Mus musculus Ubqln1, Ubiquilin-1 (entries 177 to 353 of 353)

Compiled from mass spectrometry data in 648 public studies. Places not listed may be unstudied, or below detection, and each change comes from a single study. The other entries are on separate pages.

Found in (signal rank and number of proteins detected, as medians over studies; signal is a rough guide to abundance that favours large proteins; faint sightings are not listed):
- skeletal muscle [no. 1500 of 3800 (7 studies, 800 to 3000)]
- liver-recruited macrophages [no. 1700 of 4600 (1 study)]
- somites [no. 2100 of 7500 (1 study)]
- kidney medullary cells [no. 1600 of 4200 (1 study)]
- Th2 cells [no. 2100 of 7200 (2 studies, 720 to 3500)]
- colon [no. 1600 of 4400 (8 studies, middle half 1500 to 1900)]
- spinal cord [no. 1500 of 3500 (3 studies, 700 to 2200)]
- fibroblasts [no. 2000 of 6400 (2 studies, 1100 to 2900)]
- preMegE bone marrow progenitors [no. 1600 of 4200 (1 study)]
- brown adipose tissue [no. 1800 of 5300 (6 studies, 1100 to 4900)]
- kidney cortex [no. 1100 of 1800 (1 study)]
- kidney [no. 1800 of 5200 (19 studies, middle half 1500 to 2600)]
- cultured microglia [no. 2100 of 7000 (1 study)]
- liver sinusoidal endothelial cells [no. 2100 of 6500 (1 study)]
- RAW264.7 cells (Mus musculus with Streptococcus suis) [no. 1400 of 2800 (1 study)]
- macrophages [no. 1900 of 5500 (2 studies, 1800 to 2000)]
- CLU177 cells [no. 1600 of 4100 (1 study)]
- spinal cord stem cell cultures [no. 1800 of 4900 (1 study)]
- heart [no. 1600 of 3900 (21 studies, middle half 1500 to 2000)]
- tail tendon [no. 1200 of 2300 (1 study)]
- KP-1 cells [no. 1600 of 3600 (1 study)]
- colon crypt stem cells [no. 1000 of 1600 (1 study)]
- jejunum [no. 1900 of 5400 (3 studies, 1700 to 3000)]
- monocytic MDSCs [no. 1100 of 1900 (1 study)]
- suprachiasmatic nucleus [no. 1000 of 1500 (1 study)]
- peritoneal mast cells [no. 1800 of 4700 (1 study)]
- Hoxb8-derived neutrophils [no. 1700 of 3900 (1 study)]
- cecum [no. 1700 of 4200 (1 study)]
- brain endothelial cells [no. 1900 of 4900 (4 studies, 1600 to 2300)]
- splenic red pulp macrophages [no. 2200 of 6400 (1 study)]
- left atrium [no. 2000 of 5500 (1 study)]
- ML-1 cells [no. 2300 of 7000 (1 study)]
- striatum [no. 2100 of 5700 (7 studies, 900 to 4500)]
- lens fiber cells [no. 1300 of 2300 (1 study)]
- anterior presomitic mesoderm [no. 2400 of 7500 (1 study)]
- hippocampal neurons [no. 2400 of 7300 (2 studies, 2200 to 2600)]
- C2C12 cells [no. 2200 of 6100 (2 studies, 630 to 3800)]
- B16-F10 cells [no. 2400 of 7400 (1 study)]
- posterior presomitic mesoderm [no. 2400 of 7400 (1 study)]
- MIN6 cells [no. 2100 of 5600 (2 studies, 1300 to 2900)]
- triceps brachii muscle [no. 1300 of 2000 (1 study)]
- nucleus accumbens [no. 1200 of 1900 (3 studies, 750 to 1500)]
- tibialis anterior muscle [no. 1300 of 2000 (3 studies, 1000 to 1800)]
- skin fibroblasts [no. 2100 of 5400 (1 study)]
- lung [no. 2200 of 5800 (17 studies, middle half 1300 to 2500)]
- sublingual gland [no. 1800 of 3900 (1 study)]
- RIL-175 cells [no. 1300 of 1900 (1 study)]
- mixed forebrain culture [no. 1700 of 3300 (1 study)]
- prefrontal cortex [no. 2300 of 5600 (4 studies, 1600 to 3100)]
- abscess interface (Mus musculus with Staphylococcus aureus) [no. 1400 of 2200 (1 study)]
- blood basophils [no. 1900 of 3700 (1 study)]
- diaphragm [no. 2400 of 6100 (1 study)]
- gastrocnemius muscle [no. 1900 of 3800 (4 studies, 890 to 2100)]
- late 2-cell embryo [no. 2200 of 5200 (2 studies, 1000 to 3500)]
- muscle [no. 1800 of 3500 (2 studies, 1500 to 2100)]
- cerebrospinal fluid [no. 1600 of 2800 (1 study)]
- quadriceps muscle [no. 2000 of 4200 (2 studies, 1900 to 2100)]
- right ventricle [no. 2200 of 5000 (2 studies, 1900 to 2500)]
- right atrium [no. 2300 of 5500 (1 study)]
- naive CD4+ T cells [no. 1800 of 3100 (1 study)]
- heart left ventricle [no. 2100 of 4200 (1 study)]
- frontal cortex [no. 2100 of 4200 (1 study)]
- motor cortex [no. 1400 of 2100 (1 study)]
- Purkinje cells [no. 1600 of 2600 (1 study)]
- Y1 cells [no. 1900 of 3400 (1 study)]
- cortical cultures (Mus musculus with Human alphaherpesvirus 1) [no. 2100 of 4100 (1 study)]
- bone marrow inflammatory monocytes [no. 2700 of 6700 (1 study)]
- T-cell blasts [no. 2100 of 4100 (1 study)]
- left ventricle [no. 2300 of 4900 (3 studies, 1700 to 2600)]
- lung neutrophils [no. 2000 of 3800 (1 study)]
- kidney glomerulus [no. 3100 of 8800 (1 study)]
- colon epithelial cells [no. 2500 of 5800 (4 studies, 650 to 3400)]
- medial prefrontal cortex [no. 1600 of 2400 (1 study)]
- submandibular gland [no. 2100 of 3900 (1 study)]
- RAW264.7 cells [no. 2400 of 5100 (4 studies, 1100 to 4000)]
- aorta [no. 2200 of 4200 (2 studies, 2000 to 2500)]
- leukemia stem cells [no. 2700 of 6100 (2 studies, 2400 to 3000)]
- spleen B cells [no. 2700 of 5900 (2 studies, 1700 to 3700)]
- lymph node T cells [no. 3000 of 7000 (1 study)]
- germinal vesicle oocytes [no. 2200 of 3800 (2 studies, 820 to 3600)]
- mammary xenograft tumor (Homo sapiens with Mus musculus) [no. 3200 of 8100 (1 study)]
- kidney tubules [no. 2800 of 6100 (2 studies, 2600 to 3000)]
- bone marrow monocytes [no. 2300 of 4100 (1 study)]
- saliva [no. 1900 of 2700 (1 study)]
- colon epithelium (Mus musculus with Citrobacter rodentium) [no. 2900 of 6300 (1 study)]
- hematopoietic stem cells [no. 2600 of 5100 (2 studies, 510 to 4800)]
- LLC cells [no. 2800 of 5500 (1 study)]
- muscle-tendon junction [no. 2200 of 3400 (1 study)]
- primary neurons [no. 3700 of 9200 (1 study)]
- late 1-cell embryo [no. 2800 of 5200 (2 studies, 1800 to 3700)]
- soleus muscle [no. 2500 of 4200 (5 studies, 570 to 2700)]
- forebrain excitatory neurons [no. 2700 of 4700 (1 study)]
- podocytes [no. 3400 of 7400 (1 study)]
- adipose tissue [no. 3200 of 6500 (1 study)]
- BMA3.1A7 cells [no. 3000 of 5500 (1 study)]
- NSC-34 cells [no. 3300 of 6300 (1 study)]
- glomeruli [no. 4200 of 9700 (1 study)]
- spinal cord macrophages [no. 4000 of 8400 (1 study)]
- B16 cells [no. 3300 of 5600 (1 study)]
- visceral adipose tissue [no. 3600 of 6300 (2 studies, 2000 to 5200)]
- midbrain [no. 3300 of 5100 (1 study)]
- N9 microglia [no. 3700 of 6300 (1 study)]
- preosteoclasts [no. 3500 of 5600 (1 study)]
- cortical astrocytes [no. 4100 of 6500 (1 study)]
- mini-oocytes [no. 4200 of 6000 (1 study)]
- MH22a cells [no. 4300 of 6300 (1 study)]

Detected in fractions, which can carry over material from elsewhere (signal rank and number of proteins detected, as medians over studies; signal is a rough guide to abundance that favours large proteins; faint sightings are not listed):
- liver, extracellular matrix [no. 210 of 2800 (1 study)]
- iKras PDAC cells, OOPS organic phase [no. 320 of 2600 (1 study)]
- Engelbreth-Holm-Swarm sarcoma, extracellular matrix [no. 280 of 1600 (1 study)]
- kidney, nuclear extract [no. 680 of 7200 (1 study)]
- gonadal white adipocytes, culture medium [no. 690 of 6900 (1 study)]
- cortical neuron neurites, neurites [no. 760 of 4500 (1 study)]
- mesothelial cells, cytosol [no. 740 of 4200 (1 study)]
- embryonic stem cells, cytosol [no. 660 of 3300 (1 study)]
- lung, nuclear extract [no. 980 of 7400 (1 study)]
- cortical neuron soma, soma [no. 900 of 5800 (1 study)]
- embryonic fibroblasts, cytoplasm [no. 530 of 2000 (1 study)]
- bone marrow, cytoplasm [no. 1000 of 7300 (1 study)]
- pancreas, soluble fraction [no. 780 of 4000 (1 study)]
- liver, nuclear extract [no. 1100 of 6500 (1 study)]
- hippocampus, cytosol [no. 1300 of 7800 (1 study)]
- cerebral cortex, cytosol [no. 1400 of 8200 (1 study)]
- small intestinal epithelial cells, cytosol [no. 1200 of 4900 (1 study)]
- liver, cytoplasm [no. 1600 of 6600 (1 study)]
- cerebral cortex, synaptosomes [no. 2100 of 8100 (1 study)]
- embryonic stem cells, nucleus [no. 1900 of 6700 (1 study)]
- striatum, synaptosomes [no. 2200 of 7800 (1 study)]
- hippocampus, synaptosomes [no. 2300 of 8100 (1 study)]
- cerebral cortex, synaptoneurosomes [no. 2500 of 8600 (1 study)]

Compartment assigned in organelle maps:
- cytoplasm [liver]

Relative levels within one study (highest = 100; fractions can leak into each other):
- thymus 100, lung 42, spleen 42, kidney 1
- MII oocytes 100, late 2-cell embryo 32, 8-cell embryo 31, late 1-cell embryo 27, down to blastocyst 19
- brain 100, liver 99, small intestine 96, kidney 95, down to lung 27
- fractions of neural stem cells: cytosol 100, whole 66, nucleus 18
- fractions of 4T1 cells: 2800 g pellet 100, large extracellular vesicles 90, blebbisomes 58, small extracellular vesicles 45, down to motile vesicles 38

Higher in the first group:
- naive CD4 T cells sorted from lymph nodes of mice; 24 h anti-CD3/CD28 activation vs resting, wild type: 2.6-fold (n=3)
- mouse embryonic fibroblasts and early iPSC colonies during reprogramming with Yamanaka factors; CYLD-deficient vs wild-type, day 4 of reprogramming: 1.6-fold (n=3)
- mouse embryonic stem cells (E14TG2a) differentiated towards epiblast-like cells; 48 h of epiblast-like cell induction vs untreated: 1.6-fold (n=4)
- mouse embryonic stem cells (E14TG2a) differentiated towards epiblast-like cells; 72 h of epiblast-like cell induction vs untreated: 1.5-fold (n=4)
- mouse E14Tg2a embryonic stem cells; epiblast-like stem cells (72 h) vs 2iL ground state: 1.6-fold (n=3)
- mouse E14Tg2a embryonic stem cells; 2iL to serum/LIF for 3 days vs 2iL: 1.6-fold (n=3)
- mouse E14Tg2a embryonic stem cells; 2iL to serum/LIF for 7 days vs 2iL: 1.5-fold (n=3)
- heart of mice fed regular chow or nicotinamide riboside chow; Taz knockout vs wild type, both on regular chow: 1.8-fold (n=6)
- immortalized bone-marrow-derived macrophages from mice; Pam3CSK4 (100 ng/mL, 6 h) vs untreated: 1.9-fold (n=3)
- immortalized bone-marrow-derived macrophages from mice; extracellular Kdo2-lipid A (1 ng/mL, 24 h) vs untreated: 1.5-fold (n=3)
- immortalized bone-marrow-derived macrophages from mice; transfected Kdo2-lipid A (1 ng/mL, 24 h) vs untreated: 1.8-fold (n=3)
- immortalized bone-marrow-derived macrophages from mice; Pam3CSK4 priming then transfected lipid IVa vs untreated: 1.5-fold (n=3)
- inguinal white adipose tissue of adult male C57BL/6J mice; high-fat diet-induced obesity vs chow-fed control: 2.3-fold (n=5)
- liver of male C57BL/6 mice; NPLC0393 vs no NPLC0393, both with CCl4: 2-fold (n=3)
- cytoplasmic fraction of livers from 3-month-old C57BL/6 mice; hepatocyte-specific Atg7 knockout vs control: 2.3-fold
- cytoplasmic fraction of livers from 3-month-old C57BL/6 mice; hepatocyte Atg7 knockout with p62 S351A vs control: 1.8-fold
- cultured primary mouse mast cells; IL-4 vs untreated: 1.7-fold (n=4)
- cultured primary mouse mast cells; IgE and IL-4 vs untreated: 1.8-fold (n=4)
- mouse NIH-3T3 fibroblasts; valinomycin vs vehicle: 3.7-fold (n=3)
- oocytes isolated from mouse ovaries; postnatal day 15 vs day 10: 1.6-fold (n=6)
- tears of adult female mice; corneal abrasion (18 h) vs basal, in Pax6+/+ mice: 2.1-fold (n=5)

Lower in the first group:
- EpCAM+ colonic epithelial cells sorted from distal colon of C57BL/6 mice; C. rodentium-attached vs non-attached cells, wild-type infection at 6 dpi: 1.4-fold (n=3)
- EpCAM+ colonic epithelial cells sorted from distal colon of C57BL/6 mice; C. rodentium-attached vs non-attached cells, CRM12 infection at 6 dpi: 1.5-fold (n=3)
- FACS-sorted GFP-positive GABAergic interneurons from the contralateral cortex of young GAD67-GFP mice; traumatic brain injury (24 h) vs sham: quantified only in Sham GFP+ (n=6)
- ZFP143-FKBP knock-in E14 mouse embryonic stem cells; dTAG-V1 (24 h) vs DMSO: 1.9-fold (n=4)
- mouse HL-1 cardiomyocyte cells; hypoxia (10% O2) 48 h vs normoxia: 1.7-fold (n=3)
- kidney of 21-month-old male C57BL/6J mice; young plasma sEV injection vs PBS injection: 1.4-fold (n=4)
- cytoplasmic fraction of livers from 3-month-old C57BL/6 mice; p62 T352A knock-in vs p62 wild type, both with hepatocyte Atg7 knockout: 1.7-fold
- oocyte-like cells (mini-oocytes) induced in culture from mouse embryonic stem cells vs fully grown oocytes collected from ovaries of mice; 4F mini-oocytes (day 21) vs in vivo fully grown oocytes: 3.2-fold (n=3)
- oocyte-like cells (mini-oocytes) induced in culture from mouse embryonic stem cells vs fully grown oocytes collected from ovaries of mice; 8F mini-oocytes (day 21) vs in vivo fully grown oocytes: 2.8-fold (n=3)
- primary hepatocytes isolated from liver of adult male C57BL/6NTac mice and 2D-cultured vs liver of adult male C57BL/6NTac mice; 24 h 2D culture of primary hepatocytes vs whole liver: 3.8-fold (n=8)
- back skin of adult mice; imiquimod with vehicle gel vs vehicle gel only: 1.6-fold (n=6)
- splenic B cells from adult C57BL/6J mice; fluvastatin pre-treatment vs none, both LPS + IL-4 in normal medium: 1.9-fold (n=4)

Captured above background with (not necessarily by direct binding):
- biotin-phenol proximity-labeled streptavidin pull-downs from AAV-infected primary mouse cortical neurons; APEX2-CDK3 proximity labeling vs control AAV: 3.9-fold (n=3)

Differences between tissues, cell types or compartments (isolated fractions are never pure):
- extracellular vesicles from mouse 4T1 breast cancer cells; MoVes vs large EVs: 2.8-fold lower (n=3)
- Mus musculus; brain capillary fraction vs whole brain lysate: 1.8-fold lower (n=4)
- Mus musculus; isolated brain endothelial cells vs full brain tissue: 2.5-fold lower (n=4)
- Mus musculus nuclear extract; kidney vs liver, ZT4: 1.9-fold higher (n=3)
- Mus musculus; lung vs kidney: 66-fold higher (n=3)
- mouse neural stem cells; nucleus vs whole cell input: 3.5-fold lower (n=4)
- mouse neural stem cells; nucleus vs cytosol: 5.5-fold lower (n=4)
- Mus musculus; thymus vs spleen: 2.1-fold higher (n=3)